**Keratin, type I cytoskeletal 18 (LOC106572756) in Salmo salar [A0A1S3MHK7]**

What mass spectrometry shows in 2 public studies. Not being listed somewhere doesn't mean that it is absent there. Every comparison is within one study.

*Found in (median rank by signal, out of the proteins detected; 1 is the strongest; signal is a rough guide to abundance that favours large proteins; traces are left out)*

- telencephalon — #460 of 9700 (1 study)
- pituitary gland — #590 of 9400 (1 study)
- medulla oblongata — #650 of 9100 (1 study)
- cerebellum — #720 of 9300 (1 study)
- optic tectum — #800 of 9400 (1 study)
- skin mucus — #410 of 860 (1 study)